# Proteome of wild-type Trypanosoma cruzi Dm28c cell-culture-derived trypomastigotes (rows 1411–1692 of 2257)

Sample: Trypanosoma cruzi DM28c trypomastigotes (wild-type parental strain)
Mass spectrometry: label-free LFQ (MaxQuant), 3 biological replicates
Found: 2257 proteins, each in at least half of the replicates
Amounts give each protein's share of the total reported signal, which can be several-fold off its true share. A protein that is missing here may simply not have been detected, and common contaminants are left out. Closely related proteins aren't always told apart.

C4B63_13g192 (Elongation factor G1, mitochondrial) [transcript=C4B63_13g192-t42_1]: 82 ppm; C4B63_23g71 (conserved hypothetical protein) [transcript=C4B63_23g71-t42_1]: 82 ppm; BCY84_18135 (receptor-type adenylate cyclase) [transcript=BCY84_18135_t1]: 82 ppm; C4B63_65g71 (trans-sialidase, Group II) [transcript=C4B63_65g71-t42_1]: 82 ppm; BCY84_17200 (unspecified product) [transcript=BCY84_17200_t1]: 82 ppm, seen in 2 of 3; C4B63_75g84 (trans-sialidase, Group VII) [g16936.t1Putativetrans-sialidase]: 82 ppm; C4B63_19g195 (Nuclear pore complex protein 158) [transcript=C4B63_19g195-t42_1]: 82 ppm; C4B63_8g509 (Cilia- and flagella-associated protein 61) [transcript=C4B63_8g509-t42_1]: 82 ppm; C4B63_4g242 (protein kinase A catalytic subunit 3) [transcript=C4B63_4g242-t42_1]: 81 ppm; C4B63_47g39 (conserved hypothetical protein) [transcript=C4B63_47g39-t42_1]: 81 ppm; C4B63_14g92 (conserved hypothetical protein) [transcript=C4B63_14g92-t42_1]: 81 ppm; C4B63_2g5 (casein kinase II) [transcript=C4B63_2g5-t42_1]: 81 ppm.
BCY84_15101 (carnitine/choline acetyltransferase) [transcript=BCY84_15101_t1]: 81 ppm; C4B63_128g49 (nucleolar RNA helicase II) [g21406.t1RNAhelicase]: 81 ppm; C4B63_27g178 (UPF0602 protein C4orf47 homolog) [transcript=C4B63_27g178-t42_1]: 81 ppm; C4B63_281g8 (translation initiation factor eIF2B delta subunit) [transcript=C4B63_281g8-t42_1]: 81 ppm, seen in 2 of 3; C4B63_7g208 (Flagellum attachment zone protein) [transcript=C4B63_7g208-t42_1]: 81 ppm; C4B63_30g283 (Monooxygenase) [transcript=C4B63_30g283-t42_1]: 81 ppm; C4B63_45g202 (surface protease GP63) [transcript=C4B63_45g202-t42_1]: 81 ppm; C4B63_77g67 (trans-sialidase, Group III) [transcript=C4B63_77g67-t42_1]: 81 ppm; C4B63_54g66 (actin) [transcript=C4B63_54g66-t42_1]: 80 ppm; C4B63_4g341 (GPI-anchor transamidase subunit 8 (GPI8)) [transcript=C4B63_4g341-t42_1]: 80 ppm; BCY84_12179 (sec1 family transport protein) [g9171.t1Sec1familytransportprotein]: 80 ppm; C4B63_38g315 (retrotransposon hot spot (RHS) protein) [transcript=C4B63_38g315-t42_1]: 80 ppm.
BCY84_07816 (protein kinase) [transcript=BCY84_07816_t1]: 80 ppm; C4B63_76g57 (Tripartite attachment complex protein 102) [g19608.t1Proteinkinasedomain-containingp]: 80 ppm; C4B63_113g34 (ABC transporter) [transcript=C4B63_113g34-t42_1]: 79 ppm; C4B63_13g121 (conserved hypothetical protein) [transcript=C4B63_13g121-t42_1]: 79 ppm; C4B63_13g322 (conserved hypothetical protein) [transcript=C4B63_13g322-t42_1]: 79 ppm; C4B63_6g98 (RNA polymerase I) [transcript=C4B63_6g98-t42_1]: 79 ppm; C4B63_7g432 (conserved hypothetical protein) [transcript=C4B63_7g432-t42_1]: 79 ppm; C4B63_208g24 (nucleoporin (NUP54/57)) [transcript=C4B63_208g24-t42_1]: 79 ppm; C4B63_76g487c (conserved hypothetical protein) [transcript=C4B63_76g487c-t42_1]: 79 ppm, seen in 2 of 3; BCY84_03479 (unspecified product) [transcript=BCY84_03479_t1]: 79 ppm; C4B63_27g92 (Mucin-associated surface protein (MASP)) [transcript=C4B63_27g92-t42_1]: 79 ppm, seen in 2 of 3; C4B63_72g79 (inositol 5-phosphatase 1) [transcript=C4B63_72g79-t42_1]: 79 ppm.
C4B63_26g1224c (conserved hypothetical protein) [transcript=C4B63_26g1224c-t42_1]: 79 ppm, seen in 2 of 3; C4B63_18g29 (phosphopantothenoylcysteine decarboxylase) [transcript=C4B63_18g29-t42_1]: 78 ppm; C4B63_46g15 (Kinesin-13 5) [transcript=C4B63_46g15-t42_1]: 78 ppm; C4B63_7g393 (Protein CASC1) [transcript=C4B63_7g393-t42_1]: 78 ppm; C4B63_69g318c (conserved hypothetical protein) [transcript=C4B63_69g318c-t42_1]: 78 ppm; C4B63_27g306 (trans-sialidase, Group V) [g19481.t1Putativetrans-sialidase]: 78 ppm; C4B63_39g357 (ATP synthase) [transcript=C4B63_39g357-t42_1]: 78 ppm; C4B63_28g29 (conserved hypothetical protein) [transcript=C4B63_28g29-t42_1]: 78 ppm, seen in 2 of 3; C4B63_28g407c (Archaic Translocase of outer membrane 14 kDa subunit) [transcript=C4B63_28g407c-t42_1]: 78 ppm; C4B63_25g298 (Coiled-coil domain-containing protein 96) [transcript=C4B63_25g298-t42_1]: 77 ppm; C4B63_19g723c (conserved hypothetical protein) [transcript=C4B63_19g723c-t42_1]: 77 ppm, seen in 2 of 3; C4B63_13g8 (Mucin-associated surface protein (MASP)) [transcript=C4B63_13g8-t42_1]: 77 ppm.
C4B63_40g29 (conserved hypothetical protein) [transcript=C4B63_40g29-t42_1]: 77 ppm; C4B63_210g30 (conserved hypothetical protein) [g13140.t1SEC7domain-containingprotein_To]: 77 ppm; C4B63_7g133 (pyroglutamyl-peptidase I) [transcript=C4B63_7g133-t42_1]: 77 ppm; C4B63_9g220 (Thioredoxin domain-containing protein PLP3A) [transcript=C4B63_9g220-t42_1]: 77 ppm; C4B63_55g179 (Flagellar Member 3) [transcript=C4B63_55g179-t42_1]: 77 ppm; C4B63_72g584c (conserved hypothetical protein) [transcript=C4B63_72g584c-t42_1]: 77 ppm; C4B63_33g55 (retrotransposon hot spot protein (RHS)) [transcript=C4B63_33g55-t42_1]: 77 ppm; C4B63_57g113 (Flagellar Member 2) [transcript=C4B63_57g113-t42_1]: 77 ppm; C4B63_63g47 (conserved hypothetical protein) [transcript=C4B63_63g47-t42_1]: 77 ppm; C4B63_238g9 (conserved hypothetical protein) [transcript=C4B63_238g9-t42_1]: 77 ppm; BCY84_19752 (unspecified product) [transcript=BCY84_19752_t1]: 77 ppm; C4B63_19g29 (vesicular-fusion ATPase-like protein) [transcript=C4B63_19g29-t42_1]: 77 ppm.
C4B63_41g1149c (conserved hypothetical protein) [transcript=C4B63_41g1149c-t42_1]: 77 ppm; C4B63_61g133 (kinesin) [g18495.t1Putativekinesin]: 76 ppm; C4B63_4g177 (zinc metallopeptidase) [transcript=C4B63_4g177-t42_1]: 76 ppm; C4B63_6g576 (Calcyphosin) [transcript=C4B63_6g576-t42_1]: 76 ppm; C4B63_112g65 (Endoplasmic reticulum-Golgi intermediate compartment protein 3) [transcript=C4B63_112g65-t42_1]: 76 ppm; C4B63_175g16 (Pre-mRNA-processing factor 19) [transcript=C4B63_175g16-t42_1]: 76 ppm; C4B63_17g98 (E3 ubiquitin-protein ligase UPL3) [transcript=C4B63_17g98-t42_1]: 76 ppm; C4B63_19g84 (conserved hypothetical protein) [transcript=C4B63_19g84-t42_1]: 76 ppm; C4B63_17g82 (ubiquitin-conjugating enzyme E2) [transcript=C4B63_17g82-t42_1]: 75 ppm; g19455.t1Putativetrans-sialidase (g19455.t1Putative trans-sialidase, Group V_ToEvaluate): 75 ppm; C4B63_9g227 (ras-related protein rab-14 mitochondrial) [transcript=C4B63_9g227-t42_1]: 75 ppm; C4B63_26g139 (UDP-Gal or UDP-GlcNAc-dependent glycosyltransferase) [transcript=C4B63_26g139-t42_1]: 75 ppm.
C4B63_6g161 (Eukaryotic initiation factor 4A-1) [transcript=C4B63_6g161-t42_1]: 75 ppm; C4B63_14g56 (Flagellum attachment zone protein 5) [transcript=C4B63_14g56-t42_1]: 75 ppm; C4B63_17g232 [transcript=C4B63_17g232-t42_1]: 75 ppm; C4B63_40g24 (short-chain dehydrogenase) [transcript=C4B63_40g24-t42_1]: 75 ppm; BCY84_13573 (aminopeptidase P1,metallo-peptidase, Clan MG) [g8646.t1SplicedleaderRNAPSE-promotertran]: 75 ppm; C4B63_12g294 (Putative intraflagellar transport protein A1) [transcript=C4B63_12g294-t42_1]: 74 ppm; C4B63_4g424 (Sarcalumenin) [transcript=C4B63_4g424-t42_1]: 74 ppm; C4B63_33g272 (Mucin-associated surface protein (MASP)) [transcript=C4B63_33g272-t42_1]: 74 ppm, seen in 2 of 3; C4B63_42g257 (cyclophilin) [transcript=C4B63_42g257-t42_1]: 74 ppm; C4B63_188g41 (conserved hypothetical protein) [transcript=C4B63_188g41-t42_1]: 74 ppm; BCY84_04034 (unspecified product) [transcript=BCY84_04034_t1]: 74 ppm, seen in 2 of 3; C4B63_14g190 (conserved hypothetical protein) [transcript=C4B63_14g190-t42_1]: 74 ppm.
C4B63_21g116 (conserved hypothetical protein) [transcript=C4B63_21g116-t42_1]: 74 ppm; C4B63_58g144 (Cilia- and flagella-associated protein 70) [transcript=C4B63_58g144-t42_1]: 74 ppm; C4B63_47g107 (ABC transporter) [transcript=C4B63_47g107-t42_1]: 74 ppm; C4B63_321g29 (RNA polymerase IIA largest subunit) [transcript=C4B63_321g29-t42_1]: 74 ppm; C4B63_32g50 (Failed axon connections) [transcript=C4B63_32g50-t42_1]: 73 ppm; C4B63_7g267 (conserved hypothetical protein) [transcript=C4B63_7g267-t42_1]: 73 ppm; C4B63_6g100 (calmodulin) [transcript=C4B63_6g100-t42_1]: 73 ppm; C4B63_81g62 (glutamine aminotransferase) [transcript=C4B63_81g62-t42_1]: 73 ppm; BCY84_20614 (3-ketoacyl-CoA thiolase (ACAT)) [transcript=BCY84_20614_t1]: 73 ppm; BCY84_10677 (trans-sialidase) [transcript=BCY84_10677_t1]: 73 ppm; C4B63_85g40 (conserved hypothetical protein) [transcript=C4B63_85g40-t42_1]: 73 ppm; BCY84_01352 (leucine-rich repeat protein) [transcript=BCY84_01352_t1]: 73 ppm.
C4B63_164g21 (retrotransposon hot spot (RHS) protein) [transcript=C4B63_164g21-t42_1]: 73 ppm; C4B63_42g67 (Protein F37C4.5) [transcript=C4B63_42g67-t42_1]: 73 ppm, seen in 2 of 3; C4B63_39g182 (Mucin-associated surface protein (MASP)) [transcript=C4B63_39g182-t42_1]: 73 ppm; g330.t1Retrotransposonhotspot(RHS)protei (g330.t1Retrotransposon hot spot (RHS) protein_ToEvaluate): 73 ppm; C4B63_41g218 (Protein NLRC3) [transcript=C4B63_41g218-t42_1]: 73 ppm; C4B63_187g2 (RNA-binding protein) [transcript=C4B63_187g2-t42_1]: 73 ppm; C4B63_80g40 (conserved hypothetical protein) [transcript=C4B63_80g40-t42_1]: 73 ppm; BCY84_19943 (nascent polypeptide associated complex subunit) [transcript=BCY84_19943_t1]: 72 ppm; C4B63_51g86 (conserved hypothetical protein) [transcript=C4B63_51g86-t42_1]: 72 ppm; C4B63_49g71 (Flagellar attachment zone protein 10) [g19750.t1MTdomain-containingprotein_posi]: 72 ppm; BCY84_15283 (unspecified product) [g13978.t1Putativeribonucleaseinhibitor-l]: 72 ppm; C4B63_2g251 (chaperone protein DNAj) [transcript=C4B63_2g251-t42_1]: 72 ppm.
C4B63_38g146 (conserved hypothetical protein) [transcript=C4B63_38g146-t42_1]: 72 ppm; C4B63_79g51 (metallo-peptidase, Clan MG, Family M24) [transcript=C4B63_79g51-t42_1]: 72 ppm; C4B63_8g39 (nicalin) [transcript=C4B63_8g39-t42_1]: 72 ppm; BCY84_07138 (trans-sialidase) [transcript=BCY84_07138_t1]: 71 ppm; BCY84_11847 (signal recognition particle receptor like protein) [transcript=BCY84_11847_t1]: 71 ppm; C4B63_37g368 (Proline dehydrogenase, mitochondrial) [transcript=C4B63_37g368-t42_1]: 71 ppm, seen in 2 of 3; C4B63_21g264 (protein transport protein SEC23) [transcript=C4B63_21g264-t42_1]: 71 ppm; C4B63_48g35 (guanylate kinase) [transcript=C4B63_48g35-t42_1]: 71 ppm; C4B63_38g295 (choline/carnitine O-acyltransferase) [transcript=C4B63_38g295-t42_1]: 71 ppm; C4B63_8g505 (ER membrane protein complex subunit 7) [transcript=C4B63_8g505-t42_1]: 71 ppm; C4B63_193g20 (protein associated with differentiation 4) [transcript=C4B63_193g20-t42_1]: 71 ppm; C4B63_9g307 (conserved hypothetical protein) [transcript=C4B63_9g307-t42_1]: 71 ppm.
C4B63_2g552 (inner dynein arm I1 intermediate chain, axonemal) [transcript=C4B63_2g552-t42_1]: 71 ppm; C4B63_20g218 (enolase) [transcript=C4B63_20g218-t42_1]: 71 ppm; C4B63_12g130c (protein transport protein Sec61 gamma subunit) [transcript=C4B63_12g130c-t42_1]: 71 ppm; C4B63_38g300 (ATP-dependent zinc metallopeptidase) [transcript=C4B63_38g300-t42_1]: 70 ppm; C4B63_10g303 (transmembrane/endomembrane-like protein) [transcript=C4B63_10g303-t42_1]: 70 ppm; C4B63_23g213 (conserved hypothetical protein) [transcript=C4B63_23g213-t42_1]: 70 ppm; C4B63_80g27 (SNAP protein) [transcript=C4B63_80g27-t42_1]: 70 ppm; C4B63_31g106 (conserved hypothetical protein) [transcript=C4B63_31g106-t42_1]: 70 ppm; C4B63_76g30 (prefoldin) [transcript=C4B63_76g30-t42_1]: 70 ppm, seen in 2 of 3; C4B63_207g1 (conserved hypothetical protein) [transcript=C4B63_207g1-t42_1]: 70 ppm; C4B63_7g84 (Sarcalumenin) [transcript=C4B63_7g84-t42_1]: 70 ppm; C4B63_25g253 (otubain cysteine peptidase, Clan CA, family C65) [transcript=C4B63_25g253-t42_1]: 70 ppm.
C4B63_49g74 (MORN repeat-containing protein 5) [transcript=C4B63_49g74-t42_1]: 70 ppm; C4B63_19g30 (cysteine desulfurase) [transcript=C4B63_19g30-t42_1]: 70 ppm; C4B63_11g71 (conserved hypothetical protein) [transcript=C4B63_11g71-t42_1]: 69 ppm; C4B63_7g78 (conserved hypothetical protein) [transcript=C4B63_7g78-t42_1]: 69 ppm; C4B63_92g63 (KH domain/Domain of unknown function (DUF1771)/Smr domain containing protein,) [transcript=C4B63_92g63-t42_1]: 69 ppm; C4B63_17g244 (zinc-finger protein 2) [transcript=C4B63_17g244-t42_1]: 69 ppm; C4B63_17g73 (Probable protein phosphatase methylesterase 1) [transcript=C4B63_17g73-t42_1]: 69 ppm; BCY84_12372 (unspecified product) [transcript=BCY84_12372_t1]: 69 ppm; C4B63_131g51 (retrotransposon hot spot protein (RHS)) [g20683.t1Putativeretrotransposonhotspotp]: 69 ppm; C4B63_24g319 (conserved hypothetical protein) [g2339.t128SribosomalproteinS15]: 69 ppm; C4B63_8g123 (trans-sialidase, Group V) [g9565.t1Putativetrans-sialidase]: 69 ppm; g7142.t1Trans-sialidase_ToEvaluate: 69 ppm.
C4B63_48g23 (nicotinate phosphoribosyltransferase) [transcript=C4B63_48g23-t42_1]: 69 ppm; C4B63_46g27 (Dynein regulatory complex protein 11) [transcript=C4B63_46g27-t42_1]: 69 ppm; C4B63_55g86 (peptidyl-prolyl cis-trans isomerase) [transcript=C4B63_55g86-t42_1]: 69 ppm; C4B63_6g283 (protein phosphatase 4 catalytic subunit) [transcript=C4B63_6g283-t42_1]: 69 ppm, seen in 2 of 3; C4B63_42g480c (conserved hypothetical protein) [transcript=C4B63_42g480c-t42_1]: 68 ppm; C4B63_30g261 (deoxyribose-phosphate aldolase) [transcript=C4B63_30g261-t42_1]: 68 ppm; C4B63_38g74 (Skp1 family, tetramerisation domain containing protein) [transcript=C4B63_38g74-t42_1]: 68 ppm, seen in 2 of 3; C4B63_38g41 (conserved hypothetical protein) [transcript=C4B63_38g41-t42_1]: 68 ppm; C4B63_16g95 (conserved hypothetical protein) [transcript=C4B63_16g95-t42_1]: 68 ppm; C4B63_355g20 (conserved hypothetical protein) [g6129.t1ProteinC9orf135homolog_ToEvaluat]: 68 ppm; C4B63_19g77 (Secretory carrier-associated membrane protein (SCAMP)) [transcript=C4B63_19g77-t42_1]: 68 ppm; C4B63_18g184c (intraflagellar transport (IFT) protein) [transcript=C4B63_18g184c-t42_1]: 68 ppm.
C4B63_10g515 (intraflagellar transport protein 27) [transcript=C4B63_10g515-t42_1]: 68 ppm; BCY84_21006 (mucin-associated surface protein) [g6284.t1Mucin-associatedsurfaceprotein(M]: 68 ppm; C4B63_10g136 (conserved hypothetical protein) [transcript=C4B63_10g136-t42_1]: 68 ppm; C4B63_16g162 (conserved hypothetical protein) [transcript=C4B63_16g162-t42_1]: 68 ppm; C4B63_14g188 (UPF0769 protein C21orf59 homolog B) [transcript=C4B63_14g188-t42_1]: 68 ppm; C4B63_11g9 (eukaryotic translation initiation factor 3 subunit j) [transcript=C4B63_11g9-t42_1]: 68 ppm; C4B63_188g209c (conserved hypothetical protein) [transcript=C4B63_188g209c-t42_1]: 68 ppm; C4B63_11g84 (Cilia- and flagella-associated protein 251) [transcript=C4B63_11g84-t42_1]: 68 ppm; BCY84_11191 (ADP-ribosylation factor-like protein) [transcript=BCY84_11191_t1]: 68 ppm, seen in 2 of 3; BCY84_11994 (unspecified product) [g13516.t1Isochorismatasefamilyprotein_To]: 67 ppm; C4B63_7g428 (conserved hypothetical protein) [transcript=C4B63_7g428-t42_1]: 67 ppm; BCY84_02407 (mannosyl-oligosaccharide 1,2-alpha-mannosidase IB) [transcript=BCY84_02407_t1]: 67 ppm, seen in 2 of 3.
C4B63_52g137 (conserved hypothetical protein) [transcript=C4B63_52g137-t42_1]: 67 ppm; C4B63_63g54 (protein-l-isoaspartate o-methyltransferase) [transcript=C4B63_63g54-t42_1]: 67 ppm; C4B63_30g193 (Phosphoethanolamine/phosphocholine phosphatase) [transcript=C4B63_30g193-t42_1]: 67 ppm; C4B63_12g249 (Vacuolar protein 8) [transcript=C4B63_12g249-t42_1]: 67 ppm; C4B63_13g109 (protein phosphatase 2C-like) [transcript=C4B63_13g109-t42_1]: 67 ppm; BCY84_16087 (L-ribulokinase) [transcript=BCY84_16087_t1]: 67 ppm; C4B63_70g123 (3-methylcrotonoyl-CoA carboxylase beta subunit) [transcript=C4B63_70g123-t42_1]: 67 ppm; C4B63_23g73 (conserved hypothetical protein) [transcript=C4B63_23g73-t42_1]: 67 ppm; C4B63_23g191 (Acyltransferase,) [transcript=C4B63_23g191-t42_1]: 66 ppm; C4B63_3g1095 (disulfide isomerase) [transcript=C4B63_3g1095-t42_1]: 66 ppm, seen in 2 of 3; C4B63_42g221 (kinesin) [transcript=C4B63_42g221-t42_1]: 66 ppm; BCY84_10846 (unspecified product) [transcript=BCY84_10846_t1]: 66 ppm.
C4B63_33g144 (Dynein regulatory complex subunit 7) [transcript=C4B63_33g144-t42_1]: 66 ppm; C4B63_23g29 (RNA-binding protein) [transcript=C4B63_23g29-t42_1]: 66 ppm; C4B63_63g39 (conserved hypothetical protein) [transcript=C4B63_63g39-t42_1]: 66 ppm; C4B63_48g114 (Radial spoke head 10 homolog B) [transcript=C4B63_48g114-t42_1]: 66 ppm; BCY84_13886 (unspecified product) [transcript=BCY84_13886_t1]: 66 ppm, seen in 2 of 3; BCY84_21460 (unspecified product) [transcript=BCY84_21460_t1]: 66 ppm; C4B63_12g206 (START domain-containing protein 10) [transcript=C4B63_12g206-t42_1]: 66 ppm; C4B63_32g249 (conserved hypothetical protein) [transcript=C4B63_32g249-t42_1]: 66 ppm, seen in 2 of 3; BCY84_12234 (unspecified product) [transcript=BCY84_12234_t1]: 66 ppm; C4B63_2g22 (conserved hypothetical protein) [transcript=C4B63_2g22-t42_1]: 66 ppm; C4B63_8g137 (surface protease GP63) [g9526.t1Leishmanolysin-likepeptidase]: 66 ppm; C4B63_46g84 (calmodulin) [transcript=C4B63_46g84-t42_1]: 65 ppm.
C4B63_38g63 (conserved hypothetical protein) [transcript=C4B63_38g63-t42_1]: 65 ppm, seen in 2 of 3; C4B63_19g23 (intraflagellar transport protein 88) [transcript=C4B63_19g23-t42_1]: 65 ppm; C4B63_114g16 (conserved hypothetical protein) [g19591.t1Nucleoporin]: 65 ppm; C4B63_43g154 (TRAF3-interacting protein 1) [transcript=C4B63_43g154-t42_1]: 65 ppm; C4B63_33g143 (Stomatin-like protein) [g12506.t1PutativeSPFHdomain/Band7familyp]: 65 ppm; C4B63_13g208 (conserved hypothetical protein,zinc finger protein family member) [transcript=C4B63_13g208-t42_1]: 65 ppm; C4B63_267g13 (Nuclear protein localization protein 4 homolog) [transcript=C4B63_267g13-t42_1]: 64 ppm; C4B63_22g314 (conserved hypothetical protein) [g2121.t1DNA-directedDNApolymerase]: 64 ppm; C4B63_109g61 (trans-sialidase, Group II) [transcript=C4B63_109g61-t42_1]: 64 ppm; BCY84_01827 (g9042.t1Sialidase domain-containing protein_ToEvaluate) [g9042.t1Sialidasedomain-containingprotei]: 64 ppm; C4B63_17g218 (conserved hypothetical protein) [transcript=C4B63_17g218-t42_1]: 64 ppm; C4B63_43g199 (surface protease GP63) [g5260.t1Leishmanolysin-likepeptidase]: 64 ppm.
C4B63_69g59 (conserved hypothetical protein) [transcript=C4B63_69g59-t42_1]: 64 ppm; C4B63_49g132 (Mu-adaptin 1) [transcript=C4B63_49g132-t42_1]: 63 ppm; BCY84_22331 (trans-sialidase) [transcript=BCY84_22331_t1]: 63 ppm; BCY84_13568 (unspecified product) [transcript=BCY84_13568_t1]: 63 ppm; C4B63_30g259 (conserved hypothetical protein) [transcript=C4B63_30g259-t42_1]: 63 ppm; C4B63_7g258 (conserved hypothetical protein) [transcript=C4B63_7g258-t42_1]: 63 ppm; C4B63_6g276 (leucine-rich repeat protein (LRRP)) [transcript=C4B63_6g276-t42_1]: 63 ppm; BCY84_12812 (pitrilysin-like metalloprotease,metallo-peptidase) [g8983.t1Pitrilysin-likemetalloprotease]: 63 ppm; BCY84_22311 (trans-sialidase) [transcript=BCY84_22311_t1]: 63 ppm; C4B63_12g20 (2-oxoglutarate-dependent dioxygenase tropC) [transcript=C4B63_12g20-t42_1]: 63 ppm; C4B63_18g242 (conserved hypothetical protein) [transcript=C4B63_18g242-t42_1]: 62 ppm; C4B63_74g53 (mucin TcMUCII) [transcript=C4B63_74g53-t42_1]: 62 ppm.
C4B63_10g488 (UBX domain-containing protein) [transcript=C4B63_10g488-t42_1]: 62 ppm; C4B63_46g401c (dynein light chain Tctex-type) [transcript=C4B63_46g401c-t42_1]: 62 ppm; C4B63_28g171 (RNA-binding protein 38) [transcript=C4B63_28g171-t42_1]: 62 ppm; C4B63_24g304 (conserved hypothetical protein) [transcript=C4B63_24g304-t42_1]: 62 ppm; BCY84_20515 (ubiquitin hydrolase CA) [transcript=BCY84_20515_t1]: 61 ppm; C4B63_33g68 (Mucin-associated surface protein (MASP)) [transcript=C4B63_33g68-t42_1]: 61 ppm; C4B63_14g167 (conserved hypothetical protein,predicted C2 domain protein) [transcript=C4B63_14g167-t42_1]: 61 ppm; C4B63_45g106 (centrin) [transcript=C4B63_45g106-t42_1]: 61 ppm; C4B63_11g483 (peroxisome assembly protein) [transcript=C4B63_11g483-t42_1]: 61 ppm; C4B63_18g252 (conserved hypothetical protein) [transcript=C4B63_18g252-t42_1]: 61 ppm; C4B63_17g45 (kinesin) [transcript=C4B63_17g45-t42_1]: 61 ppm; C4B63_4g432 (intraflagellar transport protein 80) [transcript=C4B63_4g432-t42_1]: 61 ppm.
C4B63_6g207 (conserved hypothetical protein) [transcript=C4B63_6g207-t42_1]: 60 ppm; C4B63_40g103 (conserved hypothetical protein) [transcript=C4B63_40g103-t42_1]: 60 ppm; BCY84_16464 (lanosterol synthase) [transcript=BCY84_16464_t1]: 60 ppm; C4B63_7g1820c (acyl-CoA binding protein) [transcript=C4B63_7g1820c-t42_1]: 60 ppm; C4B63_13g240 (conserved hypothetical protein) [transcript=C4B63_13g240-t42_1]: 60 ppm; C4B63_21g297 (retrotransposon hot spot protein (RHS)) [transcript=C4B63_21g297-t42_1]: 60 ppm; C4B63_46g51 (endomembrane protein) [transcript=C4B63_46g51-t42_1]: 60 ppm; C4B63_78g45 (Probable mitochondrial Rho GTPase gemA) [transcript=C4B63_78g45-t42_1]: 60 ppm; BCY84_15731 (dynein heavy chain) [transcript=BCY84_15731_t1]: 60 ppm; C4B63_6g411 (Replication factor A 51 kDa subunit) [transcript=C4B63_6g411-t42_1]: 60 ppm; C4B63_51g180 (N-acetyltransferase complex ARD1 subunit) [transcript=C4B63_51g180-t42_1]: 60 ppm; C4B63_12g251 (conserved hypothetical protein) [transcript=C4B63_12g251-t42_1]: 60 ppm.
C4B63_13g248 (conserved hypothetical protein) [transcript=C4B63_13g248-t42_1]: 60 ppm; BCY84_02018 (unspecified product) [transcript=BCY84_02018_t1]: 59 ppm, seen in 2 of 3; C4B63_42g62 (dTDP-glucose 4,6-dehydratase) [transcript=C4B63_42g62-t42_1]: 59 ppm; C4B63_2g436 (Present in the outer mitochondrial membrane proteome 11) [transcript=C4B63_2g436-t42_1]: 59 ppm; C4B63_52g145 (phosphatidylserine synthase) [g18819.t1Phosphatidylserinesynthase_ToEv]: 59 ppm, seen in 2 of 3; BCY84_13443 (unspecified product) [transcript=BCY84_13443_t1]: 59 ppm; C4B63_268g24 [transcript=C4B63_268g24-t42_1]: 59 ppm; BCY84_18693 (UDP-galactopyranose mutase (GLF)) [transcript=BCY84_18693_t1]: 59 ppm; BCY84_18530 (dynein light chain) [transcript=BCY84_18530_t1]: 59 ppm; C4B63_58g130 (vacuolar protein sorting-associated protein 35) [transcript=C4B63_58g130-t42_1]: 59 ppm; C4B63_26g227 (actin-like protein) [transcript=C4B63_26g227-t42_1]: 59 ppm; C4B63_40g122 (vacuolar protein sorting-associated protein-like) [transcript=C4B63_40g122-t42_1]: 59 ppm.
BCY84_20713 (unspecified product) [transcript=BCY84_20713_t1]: 59 ppm; C4B63_29g37 (Mucin-associated surface protein (MASP)) [transcript=C4B63_29g37-t42_1]: 59 ppm; C4B63_83g70 (conserved hypothetical protein) [transcript=C4B63_83g70-t42_1]: 59 ppm; C4B63_32g7 (cyclophilin) [transcript=C4B63_32g7-t42_1]: 59 ppm, seen in 2 of 3; C4B63_40g40 (conserved hypothetical protein) [transcript=C4B63_40g40-t42_1]: 59 ppm; C4B63_75g41 (nexin-dynein regulatory complex 4) [transcript=C4B63_75g41-t42_1]: 59 ppm; C4B63_52g42 (glutathione synthetase) [transcript=C4B63_52g42-t42_1]: 59 ppm; C4B63_396g12 (3-demethylubiquinone-9 3-methyltransferase) [transcript=C4B63_396g12-t42_1]: 58 ppm; C4B63_2g777 (Dynein light chain, cytoplasmic) [transcript=C4B63_2g777-t42_1]: 58 ppm; C4B63_1g94 (trans-sialidase, Group II) [transcript=C4B63_1g94-t42_1]: 58 ppm; C4B63_38g75 (conserved hypothetical protein) [g3796.t1TPR_REGIONdomain-containingprote]: 58 ppm; C4B63_24g315 (conserved hypothetical protein) [transcript=C4B63_24g315-t42_1]: 58 ppm.
C4B63_314g15 (aldose 1-epimerase-like protein) [transcript=C4B63_314g15-t42_1]: 58 ppm; C4B63_63g32 (adaptin-related protein-like) [g5423.t1Adaptin_Ndomain-containingprotei]: 58 ppm; C4B63_55g168 (Cilia- and flagella-associated protein 57) [transcript=C4B63_55g168-t42_1]: 58 ppm; C4B63_85g69 (mitochondrial-processing peptidase subunit beta) [transcript=C4B63_85g69-t42_1]: 58 ppm; C4B63_76g134 (IQ and ubiquitin-like domain-containing protein) [transcript=C4B63_76g134-t42_1]: 58 ppm; C4B63_4g171 (enoyl-CoA hydratase, mitochondrial precursor) [transcript=C4B63_4g171-t42_1]: 58 ppm; C4B63_6g543 (conserved hypothetical protein) [transcript=C4B63_6g543-t42_1]: 58 ppm, seen in 2 of 3; C4B63_30g208 (C2 domain/Ankyrin repeats (3 copies)) [transcript=C4B63_30g208-t42_1]: 58 ppm; C4B63_8g206 (conserved hypothetical protein) [transcript=C4B63_8g206-t42_1]: 57 ppm; C4B63_53g174 (surface protease GP63) [transcript=C4B63_53g174-t42_1]: 57 ppm; C4B63_11g78 (conserved hypothetical protein) [transcript=C4B63_11g78-t42_1]: 57 ppm; C4B63_48g96 (conserved hypothetical protein) [transcript=C4B63_48g96-t42_1]: 57 ppm, seen in 2 of 3.
C4B63_13g332 (RNA-binding protein) [transcript=C4B63_13g332-t42_1]: 57 ppm; BCY84_01332 (ankyrin repeat protein) [transcript=BCY84_01332_t1]: 57 ppm; C4B63_80g17 (ATP binding protein-like protein) [transcript=C4B63_80g17-t42_1]: 57 ppm; C4B63_206g5 (glycerol-3-phosphate acyltransferase) [transcript=C4B63_206g5-t42_1]: 57 ppm; BCY84_10511 (unspecified product) [transcript=BCY84_10511_t1]: 57 ppm, seen in 2 of 3; C4B63_39g64 (mucin TcMUCII) [transcript=C4B63_39g64-t42_1]: 57 ppm.